**Sus scrofa A0A8W4FMI6 (Ig-like domain-containing protein)**

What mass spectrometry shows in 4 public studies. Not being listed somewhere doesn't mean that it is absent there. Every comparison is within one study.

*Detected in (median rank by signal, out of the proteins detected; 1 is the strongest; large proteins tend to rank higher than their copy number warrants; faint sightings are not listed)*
* blood serum	rank 93 of 320 (1 study)
* lung	rank 850 of 6100 (1 study)
* pituitary gland	rank 3900 of 6400 (1 study)

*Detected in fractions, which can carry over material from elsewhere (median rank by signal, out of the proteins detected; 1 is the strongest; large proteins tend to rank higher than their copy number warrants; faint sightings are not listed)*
* blood plasma, depleted of abundant proteins	rank 140 of 1100 (1 study)